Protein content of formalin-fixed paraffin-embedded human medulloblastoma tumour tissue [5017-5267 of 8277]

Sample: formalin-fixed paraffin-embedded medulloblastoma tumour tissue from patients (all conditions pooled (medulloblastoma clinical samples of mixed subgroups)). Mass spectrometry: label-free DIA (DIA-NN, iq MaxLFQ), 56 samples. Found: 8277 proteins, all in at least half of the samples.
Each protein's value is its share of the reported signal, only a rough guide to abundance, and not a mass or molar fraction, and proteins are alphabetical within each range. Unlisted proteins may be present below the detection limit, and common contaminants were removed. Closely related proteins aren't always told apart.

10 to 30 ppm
symbol,name
ACBD5,Acyl-CoA-binding domain-containing protein 5
ACSS1,"Acetyl-coenzyme A synthetase 2-like, mitochondrial"
ADCY5,Adenylate cyclase type 5
AGPAT3,1-acyl-sn-glycerol-3-phosphate acyltransferase gamma
AKAP10,"A-kinase anchor protein 10, mitochondrial"
AKAP13,A-kinase anchor protein 13
AKT1S1,Proline-rich AKT1 substrate 1
ALG14,UDP-N-acetylglucosamine transferase subunit ALG14
AMPD3,AMP deaminase 3
ANKMY2,Ankyrin repeat and MYND domain-containing protein 2
ANKRD13A,Ankyrin repeat domain-containing protein 13A
ANO10,Anoctamin-10
AP3S2,AP-3 complex subunit sigma-2
APAF1,Apoptotic protease-activating factor 1
APLP2,Amyloid beta precursor like protein 2
ARFGEF1,Brefeldin A-inhibited guanine nucleotide-exchange protein 1
ARG1,Arginase-1
ARHGEF10L,Rho guanine nucleotide exchange factor 10-like protein
ARHGEF18,Rho guanine nucleotide exchange factor 18
ARL10,ADP-ribosylation factor-like protein 10
ARL6IP4,ADP-ribosylation factor-like protein 6-interacting protein 4
ARSD,Arylsulfatase D
ATAD2B,ATPase family AAA domain-containing protein 2B
ATG4B,Cysteine protease ATG4B
BAG5,BAG family molecular chaperone regulator 5
BCL9L,B-cell CLL/lymphoma 9-like protein
BICD2,Protein bicaudal D homolog 2
BRI3BP,BRI3-binding protein
BSDC1,BSD domain-containing protein 1
BTD,Biotinidase
C1orf122,Uncharacterized protein C1orf122
CAB39L,Calcium-binding protein 39-like
CACHD1,VWFA and cache domain-containing protein 1
CCDC71,Coiled-coil domain-containing protein 71
CCDC92B,Coiled-coil domain-containing 92B
CCM2,Cerebral cavernous malformations 2 protein
CCND2,G1/S-specific cyclin-D2
CD163,Scavenger receptor cysteine-rich type 1 protein M130
CD63,CD63 antigen
CD74,HLA class II histocompatibility antigen gamma chain
CDH4,Cadherin-4
CDK12,Cyclin-dependent kinase 12
CKAP2,Cytoskeleton-associated protein 2
CLN6,Ceroid-lipofuscinosis neuronal protein 6
CLPTM1,Putative lipid scramblase CLPTM1
CMPK2,"UMP-CMP kinase 2, mitochondrial"
CNKSR2,Connector enhancer of kinase suppressor of ras 2
CNOT6,CCR4-NOT transcription complex subunit 6
CNPY3,Protein canopy homolog 3
CNTNAP2,Contactin-associated protein-like 2
COL4A3,Collagen alpha-3(IV) chain
COL5A3,Collagen alpha-3(V) chain
COMMD4,COMM domain-containing protein 4
COX19,Cytochrome c oxidase assembly protein COX19
CYBRD1,Plasma membrane ascorbate-dependent reductase CYBRD1
CYLD,Ubiquitin carboxyl-terminal hydrolase CYLD
CYP7B1,Cytochrome P450 7B1
DAGLB,Diacylglycerol lipase-beta
DCBLD2,"Discoidin, CUB and LCCL domain-containing protein 2"
DCTN6,Dynactin subunit 6
DDX10,Probable ATP-dependent RNA helicase DDX10
DDX59,Probable ATP-dependent RNA helicase DDX59
DECR2,"Peroxisomal 2,4-dienoyl-CoA reductase [(3E)-enoyl-CoA-producing]"
DHX33,ATP-dependent RNA helicase DHX33
DIMT1,Dimethyladenosine transferase
DIRAS2,GTP-binding protein Di-Ras2
DISP2,Protein dispatched homolog 2
DMD,Dystrophin
DNAJB5,DnaJ homolog subfamily B member 5
DNTTIP2,Deoxynucleotidyltransferase terminal-interacting protein 2
DVL2,Segment polarity protein dishevelled homolog DVL-2
EDEM3,ER degradation-enhancing alpha-mannosidase-like protein 3
EFEMP1,EGF-containing fibulin-like extracellular matrix protein 1
ELAC1,Zinc phosphodiesterase ELAC protein 1
EMC6,ER membrane protein complex subunit 6
EML1,Echinoderm microtubule-associated protein-like 1
EPHA2,Ephrin type-A receptor 2
ERGIC3,Endoplasmic reticulum-Golgi intermediate compartment protein 3
ETFDH,"Electron transfer flavoprotein-ubiquinone oxidoreductase, mitochondrial"
EXOSC1,Exosome complex component CSL4
F8A1,40-kDa huntingtin-associated protein
FAM234B,Protein FAM234B
FBXW11,F-box/WD repeat-containing protein 11
FCHSD2,F-BAR and double SH3 domains protein 2
GABBR2,Gamma-aminobutyric acid type B receptor subunit 2
GAMT,Guanidinoacetate N-methyltransferase
GBA2,Non-lysosomal glucosylceramidase
GDE1,Glycerophosphodiester phosphodiesterase 1
GFER,FAD-linked sulfhydryl oxidase ALR
GNA12,Guanine nucleotide-binding protein subunit alpha-12
GNG5,Guanine nucleotide-binding protein G(I)/G(S)/G(O) subunit gamma-5
GOLPH3L,Golgi phosphoprotein 3-like
GPRC5B,G-protein coupled receptor family C group 5 member B
GRIP1,Glutamate receptor-interacting protein 1
GSDMD,Gasdermin-D
HAUS6,HAUS augmin-like complex subunit 6
HMGN4,High mobility group nucleosome-binding domain-containing protein 4
HPS6,BLOC-2 complex member HPS6
HSF1,Heat shock factor protein 1
IFT52,Intraflagellar transport protein 52 homolog
IGFBP5,Insulin-like growth factor-binding protein 5
IGLV2-8,Immunoglobulin lambda variable 2-8
IGLV3-10,Immunoglobulin lambda variable 3-10
IGLV9-49,Immunoglobulin lambda variable 9-49
IMPDH1,Inosine-5'-monophosphate dehydrogenase 1
INPP5A,Inositol polyphosphate-5-phosphatase A
INSR,Insulin receptor
INTS12,Integrator complex subunit 12
INTS14,Integrator complex subunit 14
INTS8,Integrator complex subunit 8
IREB2,Iron-responsive element-binding protein 2
KANSL1,KAT8 regulatory NSL complex subunit 1
KATNB1,Katanin p80 WD40 repeat-containing subunit B1
KBTBD2,Kelch repeat and BTB domain-containing protein 2
KCTD10,BTB/POZ domain-containing adapter for CUL3-mediated RhoA degradation protein 3
KCTD21,BTB/POZ domain-containing protein KCTD21
KDM8,Bifunctional peptidase and arginyl-hydroxylase JMJD5
KIAA0930,Uncharacterized protein KIAA0930
KIF3B,Kinesin-like protein KIF3B
KIF4A,Chromosome-associated kinesin KIF4A
KIN,DNA/RNA-binding protein KIN17
KMT2C,Histone-lysine N-methyltransferase 2C
KPTN,KICSTOR complex protein kaptin
KRI1,Protein KRI1 homolog
L3MBTL3,Lethal(3)malignant brain tumor-like protein 3
LAMTOR5,Ragulator complex protein LAMTOR5
MAFG,Transcription factor MafG
MB21D2,Nucleotidyltransferase MB21D2
MBNL2/MBNL1,Muscleblind-like protein 2
MFSD10,Major facilitator superfamily domain-containing protein 10
MICU1,"Calcium uptake protein 1, mitochondrial"
MMRN1,Multimerin-1
MON1A,Vacuolar fusion protein MON1 homolog A
MORF4L1,Mortality factor 4-like protein 1
MRM3,"rRNA methyltransferase 3, mitochondrial"
MRPL10,Large ribosomal subunit protein uL10m
MRPL14,Large ribosomal subunit protein uL14m
MRPL48,Large ribosomal subunit protein mL48
MRPS21,Small ribosomal subunit protein bS21m
NCAPD3,Condensin-2 complex subunit D3
NCOA6,Nuclear receptor coactivator 6
NDUFS6,"NADH dehydrogenase [ubiquinone] iron-sulfur protein 6, mitochondrial"
NFKBIA,NF-kappa-B inhibitor alpha
NKTR,NK-tumor recognition protein
NOL10,Nucleolar protein 10
NPC1,NPC intracellular cholesterol transporter 1
NRBP2,Nuclear receptor-binding protein 2
NUDT8,Mitochondrial coenzyme A diphosphatase NUDT8
NUMBL,Numb-like protein
OPLAH,5-oxoprolinase
OTUD7B,OTU domain-containing protein 7B
PAG1,Phosphoprotein associated with glycosphingolipid-enriched microdomains 1
PASK,PAS domain-containing serine/threonine-protein kinase
PCDHGC3,Protocadherin gamma-C3
PDZD8,PDZ domain-containing protein 8
PEX19,Peroxisomal biogenesis factor 19
PHYHIP,Phytanoyl-CoA hydroxylase-interacting protein
PKLR,Pyruvate kinase PKLR
PLPP6,Polyisoprenoid diphosphate/phosphate phosphohydrolase PLPP6
POLA2,DNA polymerase alpha subunit B
POLD3,DNA polymerase delta subunit 3
POLG,DNA polymerase subunit gamma-1
PPFIBP1,Liprin-beta-1
PPHLN1,Periphilin-1
PPM1H,Protein phosphatase 1H
PPP1R13L,RelA-associated inhibitor
PPP2CA,Serine/threonine-protein phosphatase 2A catalytic subunit alpha isoform
PRDM2,PR domain zinc finger protein 2
PRKCI,Protein kinase C iota type
PRMT2,Protein arginine N-methyltransferase 2
PRPF40B,Pre-mRNA-processing factor 40 homolog B
PTRH2,"Peptidyl-tRNA hydrolase 2, mitochondrial"
QPRT,Nicotinate-nucleotide pyrophosphorylase [carboxylating]
RACGAP1,Rac GTPase-activating protein 1
RADIL,Ras-associating and dilute domain-containing protein
RALBP1,RalA-binding protein 1
RASA4,Ras GTPase-activating protein 4
RBFOX1,RNA binding protein fox-1 homolog 1
REPIN1,DNA-binding protein REPIN1
RFX5,DNA-binding protein RFX5
RMC1,Regulator of MON1-CCZ1 complex
RPS19BP1,Active regulator of SIRT1
RTF2,Replication termination factor 2
RTN4RL2,Reticulon-4 receptor-like 2
SACS,Sacsin
SCAMP5,Secretory carrier-associated membrane protein 5
SCAPER,S phase cyclin A-associated protein in the endoplasmic reticulum
SDHAF1,"Succinate dehydrogenase assembly factor 1, mitochondrial"
SETD1B,Histone-lysine N-methyltransferase SETD1B
SETDB1,Histone-lysine N-methyltransferase SETDB1
SFXN5,Sideroflexin-5
SGCD,Delta-sarcoglycan
SH3KBP1,SH3 domain-containing kinase-binding protein 1
SIAE,Sialate O-acetylesterase
SIRPA,Tyrosine-protein phosphatase non-receptor type substrate 1
SLC44A1,Choline transporter-like protein 1
SLC4A2,Anion exchange protein 2
SLC7A1,High affinity cationic amino acid transporter 1
SPG21,Maspardin
SPIN3/SPIN1,Spindlin-3
SPON2,Spondin-2
SQOR,"Sulfide:quinone oxidoreductase, mitochondrial"
SRP19,Signal recognition particle 19 kDa protein
STK11IP,Serine/threonine-protein kinase 11-interacting protein
STRADA,STE20-related kinase adapter protein alpha
STX17,Syntaxin-17
SURF1,Surfeit locus protein 1
SUSD2,Sushi domain-containing protein 2
SYNPO2,Synaptopodin-2
TAOK3,Serine/threonine-protein kinase TAO3
TAX1BP3,Tax1-binding protein 3
TBC1D10A,TBC1 domain family member 10A
TBPL1,TATA box-binding protein-like 1
TDP1,Tyrosyl-DNA phosphodiesterase 1
TECPR1,Tectonin beta-propeller repeat-containing protein 1
TEX264,Testis-expressed protein 264
TGFB1,Transforming growth factor beta-1 proprotein
TIMP3,Metalloproteinase inhibitor 3
TMCC1,Transmembrane and coiled-coil domains protein 1
TMED8,Protein TMED8
TMEM126A,Transmembrane protein 126A
TMEM35A,Novel acetylcholine receptor chaperone
TMEM65,Transmembrane protein 65
TNRC6B,Trinucleotide repeat-containing gene 6B protein
TPMT,Thiopurine S-methyltransferase
TRIM32,E3 ubiquitin-protein ligase TRIM32
TRIM46,Tripartite motif-containing protein 46
TRPT1,tRNA 2'-phosphotransferase 1
TSC22D3,TSC22 domain family protein 3
TTC19,"Tetratricopeptide repeat protein 19, mitochondrial"
TTC21B,Tetratricopeptide repeat protein 21B
TTC9,Tetratricopeptide repeat protein 9A
TTYH1,Protein tweety homolog 1
TUBGCP4,Gamma-tubulin complex component 4
TXNL4A,Thioredoxin-like protein 4A
UCK1,Uridine-cytidine kinase 1
UNC13B,Protein unc-13 homolog B
UQCC1,Ubiquinol-cytochrome c reductase complex assembly factor 1
WDR6,tRNA (34-2'-O)-methyltransferase regulator WDR6
XRCC4,DNA repair protein XRCC4
ZDHHC17,Palmitoyltransferase ZDHHC17
ZEB1,Zinc finger E-box-binding homeobox 1
ZFYVE1,Zinc finger FYVE domain-containing protein 1
ZGPAT,Zinc finger CCCH-type with G patch domain-containing protein
ZNF146,Zinc finger protein OZF
ZNF3,Zinc finger protein 3
ZNF362,Zinc finger protein 362
ZNF423,Zinc finger protein 423
ZNF445,Zinc finger protein 445
ZNF627,Zinc finger protein 627
ZNF668,Zinc finger protein 668